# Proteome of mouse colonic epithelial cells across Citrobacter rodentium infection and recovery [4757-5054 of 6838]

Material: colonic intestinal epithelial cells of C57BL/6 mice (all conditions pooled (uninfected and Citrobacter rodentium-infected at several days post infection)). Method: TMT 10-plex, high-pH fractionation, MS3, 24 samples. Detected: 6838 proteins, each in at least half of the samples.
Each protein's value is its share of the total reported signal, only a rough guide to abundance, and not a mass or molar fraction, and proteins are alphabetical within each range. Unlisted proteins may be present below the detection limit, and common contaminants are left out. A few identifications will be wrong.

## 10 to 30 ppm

| Gene name | Description |
| --- | --- |
| Ablim2 | Actin-binding LIM protein 2 |
| Abracl | Costars family protein ABRACL |
| Adra2a | Alpha-2A adrenergic receptor |
| Afg2a | ATPase family gene 2 protein homolog A |
| Aifm2 | Ferroptosis suppressor protein 1 |
| Akap10 | A-kinase anchor protein 10, mitochondrial |
| Akap8l | A-kinase anchor protein 8-like |
| Akt1 | RAC-alpha serine/threonine-protein kinase |
| Aldoc | Fructose-bisphosphate aldolase C |
| Alg13 | UDP-N-acetylglucosamine transferase subunit ALG13 |
| Alkbh3 | Alpha-ketoglutarate-dependent dioxygenase alkB homolog 3 |
| Anapc2 | Anaphase-promoting complex subunit 2 |
| Anapc5 | Anaphase-promoting complex subunit 5 |
| Anapc7 | Anaphase-promoting complex subunit 7 |
| Aph1a | Gamma-secretase subunit APH-1A |
| Arap2 | Arf-GAP with Rho-GAP domain, ANK repeat and PH domain-containing protein 2 |
| Arhgef18 | Rho guanine nucleotide exchange factor 18 |
| Armh3 | Armadillo-like helical domain-containing protein 3 |
| Atad2 | ATPase family AAA domain-containing protein 2 |
| Atp6v1g1 | V-type proton ATPase subunit G 1 |
| Atpaf1 | ATP synthase mitochondrial F1 complex assembly factor 1 |
| Atpsckmt | ATP synthase subunit C lysine N-methyltransferase |
| Atrnl1 | Attractin-like protein 1 |
| B3gnt5 | Lactosylceramide 1,3-N-acetyl-beta-D-glucosaminyltransferase |
| Bche | Cholinesterase |
| Bcr | Breakpoint cluster region protein |
| Bhlhe40 | Class E basic helix-loop-helix protein 40 |
| Bid | BH3-interacting domain death agonist |
| Bloc1s1 | Biogenesis of lysosome-related organelles complex 1 subunit 1 |
| Bltp2 | Bridge-like lipid transfer protein family member 2 |
| Bmp2k | BMP-2-inducible protein kinase |
| Brd9 | Bromodomain-containing protein 9 |
| Bst2 | Bone marrow stromal antigen 2 |
| C2cd2 | C2 domain-containing protein 2 |
| Ca13 | Carbonic anhydrase 13 |
| Ca9 | Carbonic anhydrase 9 |
| Cacfd1 | Calcium channel flower homolog |
| Cblc | E3 ubiquitin-protein ligase CBL-C |
| Cd14 | Monocyte differentiation antigen CD14 |
| Cdc26 | Anaphase-promoting complex subunit CDC26 |
| Cdyl | Chromodomain Y-like protein |
| Cetn3 | Centrin-3 |
| Chd7 | Chromodomain-helicase-DNA-binding protein 7 |
| Clcn5 | H(+)/Cl(-) exchange transporter 5 |
| Cldn4 | Claudin-4 |
| Cldn8 | Claudin-8 |
| Cldnd1 | Claudin domain-containing protein 1 |
| Cmc2 | COX assembly mitochondrial protein 2 homolog |
| Cmip | C-Maf-inducing protein |
| Commd10 | COMM domain-containing protein 10 |
| Coq8a | Atypical kinase COQ8A, mitochondrial |
| Cox10 | Protoheme IX farnesyltransferase, mitochondrial |
| Cox14 | Cytochrome c oxidase assembly protein COX14 |
| Cpne2 | Copine-2 |
| Cryab | Alpha-crystallin B chain |
| Csnk1g3 | Casein kinase I isoform gamma-3 |
| Ctc1 | CST complex subunit CTC1 |
| Ctdspl2 | CTD small phosphatase-like protein 2 |
| Cutc | Copper homeostasis protein cutC homolog |
| Dcaf13 | DDB1- and CUL4-associated factor 13 |
| Ddc | Aromatic-L-amino-acid decarboxylase |
| Derl1 | Derlin-1 |
| Diablo | Diablo IAP-binding mitochondrial protein |
| Dicer1 | Endoribonuclease Dicer |
| Dmac2 | Distal membrane-arm assembly complex protein 2 |
| Dnajb2 | DnaJ homolog subfamily B member 2 |
| Dnajb4 | DnaJ homolog subfamily B member 4 |
| Dock9 | Dedicator of cytokinesis protein 9 |
| Dpm3 | Dolichol-phosphate mannosyltransferase subunit 3 |
| Dynlt1 | Dynein light chain Tctex-type 1 |
| E2f4 | Transcription factor E2F4 |
| Ei24 | Etoposide-induced protein 2.4 |
| Eif2ak3 | Eukaryotic translation initiation factor 2-alpha kinase 3 |
| Emc6 | ER membrane protein complex subunit 6 |
| Enpp5 | Ectonucleotide pyrophosphatase/phosphodiesterase family member 5 |
| Ercc3 | General transcription and DNA repair factor IIH helicase/translocase subunit XPB |
| Etv6 | Transcription factor ETV6 |
| Exosc1 | Exosome complex component CSL4 |
| Ext2 | Exostosin-2 |
| F2 | Prothrombin |
| Fam210a | Protein FAM210A |
| Fam32a | Protein FAM32A |
| Fbxo38 | F-box only protein 38 |
| Fhip1a | FHF complex subunit HOOK-interacting protein 1A |
| Fhit | Bis(5'-adenosyl)-triphosphatase |
| Fn3krp | Ketosamine-3-kinase |
| Fnta | Protein farnesyltransferase/geranylgeranyltransferase type-1 subunit alpha |
| Fyb1 | FYN-binding protein 1 |
| Gdpgp1 | GDP-D-glucose phosphorylase 1 |
| Ggact | Gamma-glutamylaminecyclotransferase |
| Gnptg | N-acetylglucosamine-1-phosphotransferase subunit gamma |
| Gpr89 | Golgi pH regulator |
| Gps2 | G protein pathway suppressor 2 |
| Grcc10 | Protein C10 |
| Gys1 | Glycogen [starch] synthase, muscle |
| H2ac15 | Histone H2A type 1-K |
| Haus7 | HAUS augmin-like complex subunit 7 |
| Hdac6 | Protein deacetylase HDAC6 |
| Hgh1 | Protein HGH1 homolog |
| Hif1an | Hypoxia-inducible factor 1-alpha inhibitor |
| Hmg20a | High mobility group protein 20A |
| Hpdl | 4-hydroxyphenylpyruvate dioxygenase-like protein |
| Hpf1 | Histone PARylation factor 1 |
| Hspbp1 | Hsp70-binding protein 1 |
| Hycc1 | Hyccin |
| Ibtk | Inhibitor of Bruton tyrosine kinase |
| Ikbkb | Inhibitor of nuclear factor kappa-B kinase subunit beta |
| Inip | SOSS complex subunit C |
| Ino80 | Chromatin-remodeling ATPase INO80 |
| Inpp5b | Type II inositol 1,4,5-trisphosphate 5-phosphatase |
| Isg15 | Ubiquitin-like protein ISG15 |
| Itfg1 | T-cell immunomodulatory protein |
| Itgam | Integrin alpha-M |
| Jagn1 | Protein jagunal homolog 1 |
| Jak2 | Tyrosine-protein kinase JAK2 |
| Jtb | Protein JTB |
| Jund | Transcription factor JunD |
| Knop1 | Lysine-rich nucleolar protein 1 |
| Lats1 | Serine/threonine-protein kinase LATS1 |
| Letmd1 | LETM1 domain-containing protein 1 |
| Lgals8 | Galectin-8 |
| Liph | Lipase member H |
| Lyrm9 | LYR motif-containing protein 9 |
| Lzts2 | Leucine zipper putative tumor suppressor 2 |
| Madd | MAP kinase-activating death domain protein |
| Mafk | Transcription factor MafK |
| Mak16 | Protein MAK16 homolog |
| Malsu1 | Mitochondrial assembly of ribosomal large subunit protein 1 |
| Man2c1 | Alpha-mannosidase 2C1 |
| Mansc1 | MANSC domain-containing protein 1 |
| Mbd3 | Methyl-CpG-binding domain protein 3 |
| Mbnl3 | Muscleblind-like protein 3 |
| Mcub | Calcium uniporter regulatory subunit MCUb, mitochondrial |
| Meaf6 | Chromatin modification-related protein MEAF6 |
| Med28 | Mediator of RNA polymerase II transcription subunit 28 |
| Mef2d | Myocyte-specific enhancer factor 2D |
| Mertk | Tyrosine-protein kinase Mer |
| Mettl9 | Protein-L-histidine N-pros-methyltransferase |
| Mfsd1 | Lysosomal dipeptide transporter MFSD1 |
| Mfsd10 | Major facilitator superfamily domain-containing protein 10 |
| Mga | MAX gene-associated protein |
| Mid1 | E3 ubiquitin-protein ligase Midline-1 |
| Mief1 | Mitochondrial dynamics protein MID51 |
| Miga2 | Mitoguardin 2 |
| Mphosph6 | M-phase phosphoprotein 6 |
| Mrm3 | rRNA methyltransferase 3, mitochondrial |
| Mrpl52 | Large ribosomal subunit protein mL52 |
| Mrps21 | Small ribosomal subunit protein bS21m |
| Mrtfa | Myocardin-related transcription factor A |
| Mt-Cyb | Cytochrome b |
| Mtfp1 | Mitochondrial fission process protein 1 |
| Mvb12a | Multivesicular body subunit 12A |
| Myo1f | Unconventional myosin-If |
| Myo1g | Unconventional myosin-Ig |
| Myo9b | Unconventional myosin-IXb |
| Naa30 | N-alpha-acetyltransferase 30 |
| Nagpa | N-acetylglucosamine-1-phosphodiester alpha-N-acetylglucosaminidase |
| Ndst1 | Bifunctional heparan sulfate N-deacetylase/N-sulfotransferase 1 |
| Nectin3 | Nectin-3 |
| Nle1 | Notchless protein homolog 1 |
| Nmnat1 | Nicotinamide/nicotinic acid mononucleotide adenylyltransferase 1 |
| Nr2c2 | Nuclear receptor subfamily 2 group C member 2 |
| Nr3c2 | Mineralocorticoid receptor |
| Nrm | Nurim |
| Nsun4 | 5-cytosine rRNA methyltransferase NSUN4 |
| Nt5c2 | Cytosolic purine 5'-nucleotidase |
| Ntpcr | Cancer-related nucleoside-triphosphatase homolog |
| Nudcd3 | NudC domain-containing protein 3 |
| Nudt3 | Diphosphoinositol polyphosphate phosphohydrolase 1 |
| Nxpe2 | NXPE family member 2 |
| Osbpl10 | Oxysterol-binding protein-related protein 10 |
| Osbpl11 | Oxysterol-binding protein-related protein 11 |
| Osbpl8 | Oxysterol-binding protein-related protein 8 |
| P01644 | Ig kappa chain V-V region HP R16.7 |
| Pbld2 | Phenazine biosynthesis-like domain-containing protein 2 |
| Pcmtd1 | Protein-L-isoaspartate O-methyltransferase domain-containing protein 1 |
| Pcsk1n | ProSAAS |
| Pcsk5 | Proprotein convertase subtilisin/kexin type 5 |
| Pcyox1l | Prenylcysteine oxidase 1-like |
| Pdss2 | All trans-polyprenyl-diphosphate synthase PDSS2 |
| Pgm5 | Phosphoglucomutase-like protein 5 |
| Pi4kb | Phosphatidylinositol 4-kinase beta |
| Pld3 | 5'-3' exonuclease PLD3 |
| Polr1a | DNA-directed RNA polymerase I subunit RPA1 |
| Polr2h | DNA-directed RNA polymerases I, II, and III subunit RPABC3 |
| Pou2f1 | POU domain, class 2, transcription factor 1 |
| Ppm1l | Protein phosphatase 1L |
| Ppp2ca | Serine/threonine-protein phosphatase 2A catalytic subunit alpha isoform |
| Ppp2cb | Serine/threonine-protein phosphatase 2A catalytic subunit beta isoform |
| Prpf39 | Pre-mRNA-processing factor 39 |
| Prr14 | Proline-rich protein 14 |
| Psme3ip1 | PSME3-interacting protein |
| Psmf1 | Proteasome inhibitor PI31 subunit |
| Ptdss2 | Phosphatidylserine synthase 2 |
| Pum2 | Pumilio homolog 2 |
| Pxylp1 | 2-phosphoxylose phosphatase 1 |
| Q80X32 | UPF0461 protein C5orf24 homolog |
| Q8VE95 | UPF0598 protein C8orf82 homolog |
| Q9CRC3 | UPF0235 protein C15orf40 homolog |
| Q9CYI0 | Protein Njmu-R1 |
| Rab15 | Ras-related protein Rab-15 |
| Rab17 | Ras-related protein Rab-17 |
| Rab20 | Ras-related protein Rab-20 |
| Rab3ip | Rab-3A-interacting protein |
| Rab5if | GEL complex subunit OPTI |
| Ralgapa1 | Ral GTPase-activating protein subunit alpha-1 |
| Rbbp8 | DNA endonuclease RBBP8 |
| Rbl2 | Retinoblastoma-like protein 2 |
| Reep6 | Receptor expression-enhancing protein 6 |
| Rere | Arginine-glutamic acid dipeptide repeats protein |
| Retreg3 | Reticulophagy regulator 3 |
| Rfc5 | Replication factor C subunit 5 |
| Ring1 | E3 ubiquitin-protein ligase RING1 |
| Rmnd1 | Required for meiotic nuclear division protein 1 homolog |
| Rnf123 | E3 ubiquitin-protein ligase RNF123 |
| Rnf141 | RING finger protein 141 |
| S100a4 | Protein S100-A4 |
| Sccpdh | Saccharopine dehydrogenase-like oxidoreductase |
| Scyl3 | Protein-associating with the carboxyl-terminal domain of ezrin |
| Sdc2 | Syndecan-2 |
| Sdhd | Succinate dehydrogenase [ubiquinone] cytochrome b small subunit, mitochondrial |
| Senp7 | Sentrin-specific protease 7 |
| Septin10 | Septin-10 |
| Serpina1a | Alpha-1-antitrypsin 1-1 |
| Serpina1d | Alpha-1-antitrypsin 1-4 |
| Shkbp1 | SH3KBP1-binding protein 1 |
| Sigmar1 | Sigma non-opioid intracellular receptor 1 |
| Slc15a4 | Solute carrier family 15 member 4 |
| Slc17a9 | Voltage-gated purine nucleotide uniporter SLC17A9 |
| Slc23a2 | Solute carrier family 23 member 2 |
| Slc27a2 | Long-chain fatty acid transport protein 2 |
| Slc30a9 | Proton-coupled zinc antiporter SLC30A9, mitochondrial |
| Slc39a1 | Zinc transporter ZIP1 |
| Slc49a4 | Solute carrier family 49 member 4 |
| Slc6a8 | Sodium- and chloride-dependent creatine transporter 1 |
| Smim24 | Small integral membrane protein 24 |
| Snip1 | Smad nuclear-interacting protein 1 |
| Snrpg | Small nuclear ribonucleoprotein G |
| Sparcl1 | SPARC-like protein 1 |
| Spats2 | Spermatogenesis-associated serine-rich protein 2 |
| Spink1 | Serine protease inhibitor Kazal-type 1 |
| Srxn1 | Sulfiredoxin-1 |
| Ss18 | Protein SSXT |
| Ssx2ip | Afadin- and alpha-actinin-binding protein |
| Ston2 | Stonin-2 |
| Sugp2 | SURP and G-patch domain-containing protein 2 |
| Suz12 | Polycomb protein Suz12 |
| Sycn | Syncollin |
| Taf10 | Transcription initiation factor TFIID subunit 10 |
| Taf12 | Transcription initiation factor TFIID subunit 12 |
| Taf5 | Transcription initiation factor TFIID subunit 5 |
| Tank | TRAF family member-associated NF-kappa-B activator |
| Tarbp2 | RISC-loading complex subunit TARBP2 |
| Tatdn1 | Deoxyribonuclease TATDN1 |
| Tbcc | Tubulin-specific chaperone C |
| Tefm | Transcription elongation factor, mitochondrial |
| Thbs1 | Thrombospondin-1 |
| Them4 | Acyl-coenzyme A thioesterase THEM4 |
| Timm10b | Mitochondrial import inner membrane translocase subunit Tim10 B |
| Tinagl1 | Tubulointerstitial nephritis antigen-like |
| Tm7sf2 | Delta(14)-sterol reductase TM7SF2 |
| Tma16 | Translation machinery-associated protein 16 |
| Tmcc1 | Transmembrane and coiled-coil domains protein 1 |
| Tmem11 | Transmembrane protein 11, mitochondrial |
| Tmem126b | Complex I assembly factor TMEM126B, mitochondrial |
| Tmem161b | Transmembrane protein 161B |
| Tmem192 | Transmembrane protein 192 |
| Tmem238 | Transmembrane protein 238 |
| Tmsb10 | Thymosin beta-10 |
| Tnfrsf11a | Tumor necrosis factor receptor superfamily member 11A |
| Tnpo2 | Transportin-2 |
| Tor3a | Torsin-3A |
| Tpcn1 | Two pore calcium channel protein 1 |
| Trappc2l | Trafficking protein particle complex subunit 2-like protein |
| Trappc5 | Trafficking protein particle complex subunit 5 |
| Trim21 | E3 ubiquitin-protein ligase TRIM21 |
| Trim65 | E3 ubiquitin-protein ligase TRIM65 |
| Tsc22d1 | TSC22 domain family protein 1 |
| Tspan13 | Tetraspanin-13 |
| Tspan31 | Tetraspanin-31 |
| Ttc22 | Tetratricopeptide repeat protein 22 |
| Txlng | Gamma-taxilin |
| Ube2o | (E3-independent) E2 ubiquitin-conjugating enzyme UBE2O |
| Ube2q1 | Ubiquitin-conjugating enzyme E2 Q1 |
| Unc119b | Protein unc-119 homolog B |
| Urb1 | Nucleolar pre-ribosomal-associated protein 1 |
| Uri1 | Unconventional prefoldin RPB5 interactor |
| Usf2 | Upstream stimulatory factor 2 |
| Usp48 | Ubiquitin carboxyl-terminal hydrolase 48 |
| Utp6 | U3 small nucleolar RNA-associated protein 6 homolog |
| Vps72 | Vacuolar protein sorting-associated protein 72 homolog |
| Wfdc2 | WAP four-disulfide core domain protein 2 |
| Wwox | WW domain-containing oxidoreductase |
| Xylt1 | Xylosyltransferase 1 |
| Yipf5 | Protein YIPF5 |
| Zdhhc3 | Palmitoyltransferase ZDHHC3 |
| Zfp91 | E3 ubiquitin-protein ligase ZFP91 |
| Znf787 | Zinc finger protein 787 |